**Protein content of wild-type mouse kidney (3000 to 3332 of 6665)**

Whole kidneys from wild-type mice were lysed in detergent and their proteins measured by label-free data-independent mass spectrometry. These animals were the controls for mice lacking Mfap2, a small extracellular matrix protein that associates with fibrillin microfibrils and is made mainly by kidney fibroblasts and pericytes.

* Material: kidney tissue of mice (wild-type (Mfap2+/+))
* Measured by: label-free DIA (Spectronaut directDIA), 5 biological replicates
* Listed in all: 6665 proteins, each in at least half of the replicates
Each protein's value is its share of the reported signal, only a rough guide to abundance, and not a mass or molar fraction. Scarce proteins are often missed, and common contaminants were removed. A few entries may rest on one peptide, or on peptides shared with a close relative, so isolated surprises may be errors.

Itch (E3 ubiquitin-protein ligase Itchy): 38 ppm; Phyhd1 (Phytanoyl-CoA dioxygenase domain-containing protein 1): 38 ppm; Ap4e1 (AP-4 complex subunit epsilon-1): 38 ppm; Hsd3b2 (3 beta-hydroxysteroid dehydrogenase/Delta 5-->4-isomerase type 2): 38 ppm; Slc22a22 (Solute carrier family 22 member 22): 38 ppm; Vcpip1 (Deubiquitinating protein VCPIP1): 38 ppm; Bles03 (UPF0696 protein C11orf68 homolog): 38 ppm; Cers2 (Ceramide synthase 2): 38 ppm; Vps50 (Syndetin): 38 ppm; Nup43 (Nucleoporin Nup43): 38 ppm; Slc51b (Organic solute transporter subunit beta): 38 ppm; Hspa13 (Heat shock 70 kDa protein 13): 38 ppm; Pde1a (Dual specificity calcium/calmodulin-dependent 3',5'-cyclic nucleotide phosphodiesterase 1A): 38 ppm; Nectin2 (Nectin-2): 38 ppm; Gabarapl2 (Gamma-aminobutyric acid receptor-associated protein-like 2): 38 ppm; Rpl37a (Large ribosomal subunit protein eL43): 38 ppm; Sirt2 (NAD-dependent protein deacetylase sirtuin-2): 38 ppm; Isca1 (Iron-sulfur cluster assembly 1 homolog, mitochondrial): 38 ppm; Jak1 (Tyrosine-protein kinase JAK1): 38 ppm; Rabggta (Geranylgeranyl transferase type-2 subunit alpha): 38 ppm; Vac14 (Protein VAC14 homolog): 38 ppm.
Nubp1 (Cytosolic Fe-S cluster assembly factor NUBP1): 38 ppm; Hscb (Iron-sulfur cluster co-chaperone protein HscB): 38 ppm; Rufy1 (RUN and FYVE domain-containing protein 1): 38 ppm; Aif1l (Allograft inflammatory factor 1-like): 38 ppm; Agrn (Agrin): 38 ppm; Fcgrt (IgG receptor FcRn large subunit p51): 37 ppm; Ikbkg (NF-kappa-B essential modulator): 37 ppm; Anapc7 (Anaphase-promoting complex subunit 7): 37 ppm; Ank1 (Ankyrin-1): 37 ppm; Enoph1 (Enolase-phosphatase E1): 37 ppm; Ptk2b (Protein-tyrosine kinase 2-beta): 37 ppm; Tbc1d13 (TBC1 domain family member 13): 37 ppm; Dag1 (Dystroglycan 1): 37 ppm; Abhd10 (Palmitoyl-protein thioesterase ABHD10, mitochondrial): 37 ppm; Nfic (Nuclear factor 1 C-type): 37 ppm; Vps53 (Vacuolar protein sorting-associated protein 53 homolog): 37 ppm; Plcb3 (1-phosphatidylinositol 4,5-bisphosphate phosphodiesterase beta-3): 37 ppm; Hmbs (Porphobilinogen deaminase): 37 ppm; Hyal1 (Hyaluronidase-1): 37 ppm; Bloc1s3 (Biogenesis of lysosome-related organelles complex 1 subunit 3): 37 ppm; Bax (Apoptosis regulator BAX): 37 ppm.
Ndufb9 (NADH dehydrogenase [ubiquinone] 1 beta subcomplex subunit 9): 37 ppm; Alg3 (Dol-P-Man:Man(5)GlcNAc(2)-PP-Dol alpha-1,3-mannosyltransferase): 37 ppm; Srp9 (Signal recognition particle 9 kDa protein): 37 ppm; Pi4k2a (Phosphatidylinositol 4-kinase type 2-alpha): 37 ppm; Gpam (Glycerol-3-phosphate acyltransferase 1, mitochondrial): 37 ppm; Golga5 (Golgin subfamily A member 5): 37 ppm; Amfr (E3 ubiquitin-protein ligase AMFR): 37 ppm; Raver1 (Ribonucleoprotein PTB-binding 1): 37 ppm; Trappc11 (Trafficking protein particle complex subunit 11): 37 ppm; Tnpo3 (Transportin-3): 37 ppm; Aldh18a1 (Delta-1-pyrroline-5-carboxylate synthase): 37 ppm; Ppp1r9b (Neurabin-2): 37 ppm; Gyg1 (Glycogenin-1): 37 ppm; Cul1 (Cullin-1): 37 ppm; Bcas2 (Pre-mRNA-splicing factor SPF27): 37 ppm; Slmap (Sarcolemmal membrane-associated protein): 37 ppm; Vps13a (Intermembrane lipid transfer protein VPS13A): 37 ppm; Pld3 (5'-3' exonuclease PLD3): 37 ppm; Aak1 (AP2-associated protein kinase 1): 37 ppm; Itprid2 (Protein ITPRID2): 37 ppm; Sting1 (Stimulator of interferon genes protein): 37 ppm.
Relch (RAB11-binding protein RELCH): 37 ppm; Commd5 (COMM domain-containing protein 5): 37 ppm; Dnajc19 (Mitochondrial import inner membrane translocase subunit TIM14): 37 ppm; Mocs3 (Adenylyltransferase and sulfurtransferase MOCS3): 37 ppm; Nup155 (Nuclear pore complex protein Nup155): 36 ppm; Eppk1 (Epiplakin): 36 ppm; Gucy1b1 (Guanylate cyclase soluble subunit beta-1): 36 ppm; Wls (Protein wntless homolog): 36 ppm; Gtpbp1 (GTP-binding protein 1): 36 ppm; Get4 (Golgi to ER traffic protein 4 homolog): 36 ppm; Hcfc1 (Host cell factor 1): 36 ppm; Alas1 (5-aminolevulinate synthase, non-specific, mitochondrial): 36 ppm; Bcat1 (Branched-chain-amino-acid aminotransferase, cytosolic): 36 ppm; Lmod1 (Leiomodin-1): 36 ppm; Bsdc1 (BSD domain-containing protein 1): 36 ppm; Lrrc8a (Volume-regulated anion channel subunit LRRC8A): 36 ppm; Kif2a (Kinesin-like protein KIF2A): 36 ppm; Scamp1 (Secretory carrier-associated membrane protein 1): 36 ppm; Bag2 (BAG family molecular chaperone regulator 2): 36 ppm; Rab34 (Ras-related protein Rab-34): 36 ppm; Abhd6 (Monoacylglycerol lipase ABHD6): 36 ppm.
Patj (InaD-like protein): 36 ppm; Rab17 (Ras-related protein Rab-17): 36 ppm; Tmem126b (Complex I assembly factor TMEM126B, mitochondrial): 36 ppm; Psmd4 (26S proteasome non-ATPase regulatory subunit 4): 36 ppm; Mfsd4b1 (Sodium-dependent glucose transporter 1A): 36 ppm; Phyhipl (Phytanoyl-CoA hydroxylase-interacting protein-like): 36 ppm; Nemf (Ribosome quality control complex subunit NEMF): 36 ppm; Glmp (Glycosylated lysosomal membrane protein): 36 ppm; Trip12 (E3 ubiquitin-protein ligase TRIP12): 36 ppm; Macroh2a2 (Core histone macro-H2A.2): 36 ppm; Galnt3 (Polypeptide N-acetylgalactosaminyltransferase 3): 36 ppm; Top1 (DNA topoisomerase 1): 36 ppm; Fcgr2 (Low affinity immunoglobulin gamma Fc region receptor II): 36 ppm; Mocs1 (Molybdenum cofactor biosynthesis protein 1): 36 ppm; Pfdn1 (Prefoldin subunit 1): 36 ppm; St14 (Suppressor of tumorigenicity 14 protein homolog): 36 ppm; Mrpl47 (Large ribosomal subunit protein uL29m): 36 ppm; Ppif (Peptidyl-prolyl cis-trans isomerase F, mitochondrial): 36 ppm; Pex14 (Peroxisomal membrane protein PEX14): 36 ppm; Stag2 (Cohesin subunit SA-2): 36 ppm; Rdh14 (Retinol dehydrogenase 14): 36 ppm.
Uqcc6 (Ubiquinol-cytochrome c reductase complex assembly factor 6): 36 ppm; Adipoq (Adiponectin): 36 ppm; Ppie (Peptidyl-prolyl cis-trans isomerase E): 36 ppm; Zfyve16 (Zinc finger FYVE domain-containing protein 16): 36 ppm; Polr2c (DNA-directed RNA polymerase II subunit RPB3): 36 ppm; Ube4a (Ubiquitin conjugation factor E4 A): 36 ppm; Srpra (Signal recognition particle receptor subunit alpha): 36 ppm; Pgam5 (Serine/threonine-protein phosphatase PGAM5, mitochondrial): 36 ppm; Spcs2 (Signal peptidase complex subunit 2): 36 ppm; Prpf31 (U4/U6 small nuclear ribonucleoprotein Prp31): 36 ppm; Osbpl1a (Oxysterol-binding protein-related protein 1): 36 ppm; Nenf (Neudesin): 36 ppm; Atp1b4 (Protein ATP1B4): 36 ppm; Rcn1 (Reticulocalbin-1): 36 ppm; Tprg1l (Tumor protein p63-regulated gene 1-like protein): 36 ppm; Cstf3 (Cleavage stimulation factor subunit 3): 36 ppm; Phldb2 (Pleckstrin homology-like domain family B member 2): 36 ppm; Hdgfl2 (Hepatoma-derived growth factor-related protein 2): 36 ppm; Rp2 (Protein XRP2): 36 ppm; Fmo4 (Dimethylaniline monooxygenase [N-oxide-forming] 4): 36 ppm; Clec3b (Tetranectin): 36 ppm.
Ces2e (Pyrethroid hydrolase Ces2e): 36 ppm; Ugt8 (2-hydroxyacylsphingosine 1-beta-galactosyltransferase): 36 ppm; Anp32b (Acidic leucine-rich nuclear phosphoprotein 32 family member B): 36 ppm; Vps11 (Vacuolar protein sorting-associated protein 11 homolog): 36 ppm; Ccz1 (Vacuolar fusion protein CCZ1 homolog): 35 ppm; Arap1 (Arf-GAP with Rho-GAP domain, ANK repeat and PH domain-containing protein 1): 35 ppm; Wdr48 (WD repeat-containing protein 48): 35 ppm; Ap1m2 (AP-1 complex subunit mu-2): 35 ppm; Larp4b (La-related protein 4B): 35 ppm; Tmem165 (Putative divalent cation/proton antiporter TMEM165): 35 ppm; Serpinf1 (Pigment epithelium-derived factor): 35 ppm; Bcl2l1 (Bcl-2-like protein 1): 35 ppm; Lgals1 (Galectin-1): 35 ppm; Cd14 (Monocyte differentiation antigen CD14): 35 ppm; Tbcd (Tubulin-specific chaperone D): 35 ppm; Cyrib (CYFIP-related Rac1 interactor B): 35 ppm; Thsd1 (Thrombospondin type-1 domain-containing protein 1): 35 ppm; Chchd6 (MICOS complex subunit Mic25): 35 ppm; Thumpd3 (tRNA (guanine(6)-N(2))-methyltransferase THUMP3): 35 ppm; Ttf2 (Transcription termination factor 2): 35 ppm; Chmp2a (Charged multivesicular body protein 2a): 35 ppm.
Rbms2 (RNA-binding motif, single-stranded-interacting protein 2): 35 ppm; Impa2 (Inositol monophosphatase 2): 35 ppm; Btf3 (Transcription factor BTF3): 35 ppm; Tm9sf1 (Transmembrane 9 superfamily member 1): 35 ppm; Dhrs7 (Dehydrogenase/reductase SDR family member 7): 35 ppm; Tmem214 (Transmembrane protein 214): 35 ppm; Ptrh2 (Peptidyl-tRNA hydrolase 2, mitochondrial): 35 ppm; Galnt14 (Polypeptide N-acetylgalactosaminyltransferase 14): 35 ppm; Rpl36 (Large ribosomal subunit protein eL36): 35 ppm; Stk39 (STE20/SPS1-related proline-alanine-rich protein kinase): 35 ppm; Adrm1 (Proteasomal ubiquitin receptor ADRM1): 35 ppm; Cstf1 (Cleavage stimulation factor subunit 1): 35 ppm; Timm29 (Mitochondrial import inner membrane translocase subunit Tim29): 35 ppm; Ctps2 (CTP synthase 2): 35 ppm; Tbx3/Tbx2/Tbx21 (T-box transcription factor TBX3): 35 ppm; Tecpr1 (Tectonin beta-propeller repeat-containing protein 1): 35 ppm; Acap2 (Arf-GAP with coiled-coil, ANK repeat and PH domain-containing protein 2): 35 ppm; Tmem50b (Transmembrane protein 50B): 35 ppm; Prkab1 (5'-AMP-activated protein kinase subunit beta-1): 35 ppm; Cdk5rap3 (CDK5 regulatory subunit-associated protein 3): 35 ppm; Mark2 (Serine/threonine-protein kinase MARK2): 35 ppm.
Ranbp3 (Ran-binding protein 3): 35 ppm; Usp2 (Ubiquitin carboxyl-terminal hydrolase 2): 35 ppm; Trim56 (E3 ubiquitin-protein ligase TRIM56): 35 ppm; Mrpl14 (Large ribosomal subunit protein uL14m): 35 ppm; Kct2 (Keratinocyte-associated transmembrane protein 2): 35 ppm; Shroom2 (Protein Shroom2): 35 ppm; Faf1 (FAS-associated factor 1): 35 ppm; Ccdc22 (Coiled-coil domain-containing protein 22): 35 ppm; Ccdc51 (Mitochondrial potassium channel): 35 ppm; Tes (Testin): 35 ppm; Tbc1d5 (TBC1 domain family member 5): 35 ppm; Adss1 (Adenylosuccinate synthetase isozyme 1): 35 ppm; Camk2d (Calcium/calmodulin-dependent protein kinase type II subunit delta): 35 ppm; Eif2b2 (Translation initiation factor eIF2B subunit beta): 34 ppm; Necap1 (Adaptin ear-binding coat-associated protein 1): 34 ppm; Scyl1 (N-terminal kinase-like protein): 34 ppm; Pdlim2 (PDZ and LIM domain protein 2): 34 ppm; Aqp7 (Aquaporin-7): 34 ppm; Snrpd1 (Small nuclear ribonucleoprotein Sm D1): 34 ppm; Me2 (NAD-dependent malic enzyme, mitochondrial): 34 ppm; Palm3 (Paralemmin-3): 34 ppm.
Smarcd2 (SWI/SNF-related matrix-associated actin-dependent regulator of chromatin subfamily D member 2): 34 ppm; Hectd3 (E3 ubiquitin-protein ligase HECTD3): 34 ppm; Slc44a4 (Choline transporter-like protein 4): 34 ppm; Herc4 (Probable E3 ubiquitin-protein ligase HERC4): 34 ppm; Polr2g (DNA-directed RNA polymerase II subunit RPB7): 34 ppm; Slc16a2 (Monocarboxylate transporter 8): 34 ppm; Commd8 (COMM domain-containing protein 8): 34 ppm; Pank4 (4'-phosphopantetheine phosphatase): 34 ppm; Atxn2 (Ataxin-2): 34 ppm; Chid1 (Chitinase domain-containing protein 1): 34 ppm; Plekhg3 (Pleckstrin homology domain-containing family G member 3): 34 ppm; Mink1 (Misshapen-like kinase 1): 34 ppm; Mrpl1 (Large ribosomal subunit protein uL1m): 34 ppm; Mettl25b (Methyltransferase-like protein 25B): 34 ppm; Slc30a9 (Proton-coupled zinc antiporter SLC30A9, mitochondrial): 34 ppm; Fmnl1 (Formin-like protein 1): 34 ppm; Tial1 (Nucleolysin TIAR): 34 ppm; Vamp3 (Vesicle-associated membrane protein 3): 34 ppm; Spcs3 (Signal peptidase complex subunit 3): 34 ppm; Pds5a (Sister chromatid cohesion protein PDS5 homolog A): 34 ppm; Exosc5 (Exosome complex component RRP46): 34 ppm.
Arhgef12 (Rho guanine nucleotide exchange factor 12): 34 ppm; Thtpa (Thiamine-triphosphatase): 34 ppm; Sel1l3 (Protein sel-1 homolog 3): 34 ppm; Spryd4 (SPRY domain-containing protein 4): 34 ppm; Shank3 (SH3 and multiple ankyrin repeat domains protein 3): 34 ppm; Snx8 (Sorting nexin-8): 34 ppm; Psme3ip1 (PSME3-interacting protein): 34 ppm; Icam2 (Intercellular adhesion molecule 2): 34 ppm; Adcy6 (Adenylate cyclase type 6): 34 ppm; Aqp2 (Aquaporin-2): 34 ppm; Reg3b (Regenerating islet-derived protein 3-beta): 34 ppm; Prpf6 (Pre-mRNA-processing factor 6): 34 ppm; Znf185 (Zinc finger protein 185): 34 ppm; Ubl3 (Ubiquitin-like protein 3): 34 ppm; Gid8 (Glucose-induced degradation protein 8 homolog): 34 ppm; Mthfd1l (Monofunctional C1-tetrahydrofolate synthase, mitochondrial): 34 ppm; Erlin1 (Erlin-1): 34 ppm; Akap8 (A-kinase anchor protein 8): 34 ppm; Reps1 (RalBP1-associated Eps domain-containing protein 1): 34 ppm; Galnt1 (Polypeptide N-acetylgalactosaminyltransferase 1): 33 ppm; Lrrfip1 (Leucine-rich repeat flightless-interacting protein 1): 33 ppm.
Polr1c (DNA-directed RNA polymerases I and III subunit RPAC1): 33 ppm; Hnrnph2 (Heterogeneous nuclear ribonucleoprotein H2): 33 ppm; Strn (Striatin): 33 ppm; Cyb5r1 (NADH-cytochrome b5 reductase 1): 33 ppm; Ergic3 (Endoplasmic reticulum-Golgi intermediate compartment protein 3): 33 ppm; Ppp1r8 (Nuclear inhibitor of protein phosphatase 1): 33 ppm; Nxf1 (Nuclear RNA export factor 1): 33 ppm; Rdh10 (Retinol dehydrogenase 10): 33 ppm; Armc8 (Armadillo repeat-containing protein 8): 33 ppm; Yif1b (Protein YIF1B): 33 ppm; Vma21 (Vacuolar ATPase assembly integral membrane protein Vma21): 33 ppm; Stat5b (Signal transducer and activator of transcription 5B): 33 ppm; Nars2 (Asparaginyl-tRNA synthetase): 33 ppm; Tmem72 (Transmembrane protein 72): 33 ppm; Trmt10c (tRNA methyltransferase 10 homolog C): 33 ppm; Osmr (Oncostatin-M-specific receptor subunit beta): 33 ppm; Flad1 (FAD synthase): 33 ppm; Itgb6 (Integrin beta-6): 33 ppm; Micu3 (Calcium uptake protein 3, mitochondrial): 33 ppm; Cdc73 (Parafibromin): 33 ppm; Znf608 (Zinc finger protein 608): 33 ppm.
Galt (Galactose-1-phosphate uridylyltransferase): 33 ppm; Pon2 (Serum paraoxonase/arylesterase 2): 33 ppm; Apoc1 (Apolipoprotein C-I): 33 ppm; Ripk1 (Receptor-interacting serine/threonine-protein kinase 1): 33 ppm; Appl2 (DCC-interacting protein 13-beta): 33 ppm; Smarca2 (SWI/SNF-related matrix-associated actin-dependent regulator of chromatin subfamily A member 2): 33 ppm; A1cf (APOBEC1 complementation factor): 33 ppm; Rnaset2a/Rnaset2b (Ribonuclease T2-A): 33 ppm; Sp100 (Nuclear autoantigen Sp-100): 33 ppm; Crocc (Rootletin): 33 ppm; Gba1 (Lysosomal acid glucosylceramidase): 33 ppm; Gripap1 (GRIP1-associated protein 1): 33 ppm; Hmgn5 (High mobility group nucleosome-binding domain-containing protein 5): 33 ppm; Rfc2 (Replication factor C subunit 2): 33 ppm; Pdcd4 (Programmed cell death protein 4): 33 ppm; Ccdc124 (Coiled-coil domain-containing protein 124): 33 ppm; Arih1 (E3 ubiquitin-protein ligase ARIH1): 33 ppm; Mrpl19 (Large ribosomal subunit protein bL19m): 33 ppm; Wnk1 (Serine/threonine-protein kinase WNK1): 33 ppm; Ciapin1 (Anamorsin): 33 ppm; Pald1 (Paladin): 33 ppm.
Nck2 (Cytoplasmic protein NCK2): 32 ppm; Tapt1 (Transmembrane anterior posterior transformation protein 1): 32 ppm; Mms19 (MMS19 nucleotide excision repair protein homolog): 32 ppm; Vkorc1l1 (Vitamin K epoxide reductase complex subunit 1-like protein 1): 32 ppm; Ovca2 (Esterase OVCA2): 32 ppm; Sh3glb2 (Endophilin-B2): 32 ppm; Pmpcb (Mitochondrial-processing peptidase subunit beta): 32 ppm; Rnf40 (E3 ubiquitin-protein ligase BRE1B): 32 ppm; Atg5 (Autophagy protein 5): 32 ppm; Fbp2 (Fructose-1,6-bisphosphatase isozyme 2): 32 ppm; Plgrkt (Plasminogen receptor (KT)): 32 ppm; Trabd (TraB domain-containing protein): 32 ppm; Mtrf1l (Peptide chain release factor 1-like, mitochondrial): 32 ppm; Arfgap2 (ADP-ribosylation factor GTPase-activating protein 2): 32 ppm; Pfdn5 (Prefoldin subunit 5): 32 ppm; Gng7 (Guanine nucleotide-binding protein G(I)/G(S)/G(O) subunit gamma-7): 32 ppm; Senp3 (Sentrin-specific protease 3): 32 ppm; Nop58 (Nucleolar protein 58): 32 ppm; Stk38 (Serine/threonine-protein kinase 38): 32 ppm; Snrpa1 (U2 small nuclear ribonucleoprotein A'): 32 ppm; Rab24 (Ras-related protein Rab-24): 32 ppm.
Gmppb (Mannose-1-phosphate guanylyltransferase catalytic subunit beta): 32 ppm; Lpl (Lipoprotein lipase): 32 ppm; Trmt61a (tRNA (adenine(58)-N(1))-methyltransferase catalytic subunit TRMT61A): 32 ppm; Epn3 (Epsin-3): 32 ppm; Slc25a30 (Kidney mitochondrial carrier protein 1): 32 ppm; Gga2 (ADP-ribosylation factor-binding protein GGA2): 32 ppm; Hmox2 (Heme oxygenase 2): 32 ppm; Ttc21a (Tetratricopeptide repeat protein 21A): 32 ppm; Ubqln2 (Ubiquilin-2): 32 ppm; Nisch (Nischarin): 32 ppm; Wdr11 (WD repeat-containing protein 11): 32 ppm; Hspg2 (Basement membrane-specific heparan sulfate proteoglycan core protein): 32 ppm; Tmem102 (Transmembrane protein 102): 32 ppm; Cers6 (Ceramide synthase 6): 32 ppm; Wbp11 (WW domain-binding protein 11): 32 ppm; Chmp3 (Charged multivesicular body protein 3): 32 ppm; Ulk2 (Serine/threonine-protein kinase ULK2): 32 ppm; Trnt1 (CCA tRNA nucleotidyltransferase 1, mitochondrial): 32 ppm; Igkc (Immunoglobulin kappa constant): 32 ppm; Alcam (CD166 antigen): 32 ppm; Kdelr2 (ER lumen protein-retaining receptor 2): 32 ppm.
Ptges (Prostaglandin E synthase): 32 ppm; Abhd4 ((Lyso)-N-acylphosphatidylethanolamine lipase): 32 ppm; Vps16 (Vacuolar protein sorting-associated protein 16 homolog): 32 ppm; Plcb1 (1-phosphatidylinositol 4,5-bisphosphate phosphodiesterase beta-1): 32 ppm; Chac2 (Putative glutathione-specific gamma-glutamylcyclotransferase 2): 32 ppm; Hs1bp3 (HCLS1-binding protein 3): 32 ppm; Ppp4c (Serine/threonine-protein phosphatase 4 catalytic subunit): 32 ppm; Arhgef10l (Rho guanine nucleotide exchange factor 10-like protein): 32 ppm; Nqo2 (Ribosyldihydronicotinamide dehydrogenase [quinone]): 32 ppm; Srrm2 (Serine/arginine repetitive matrix protein 2): 32 ppm; Hint3 (Adenosine 5'-monophosphoramidase HINT3): 32 ppm; Ppp3r1 (Calcineurin subunit B type 1): 32 ppm; Ptprf (Receptor-type tyrosine-protein phosphatase F): 32 ppm; Ano6 (Anoctamin-6): 32 ppm; Gatd1 (Glutamine amidotransferase-like class 1 domain-containing protein 1): 32 ppm; U2af1 (Splicing factor U2AF 35 kDa subunit): 32 ppm; Ptrhd1 (Putative peptidyl-tRNA hydrolase PTRHD1): 32 ppm; Ergic1 (Endoplasmic reticulum-Golgi intermediate compartment protein 1): 32 ppm.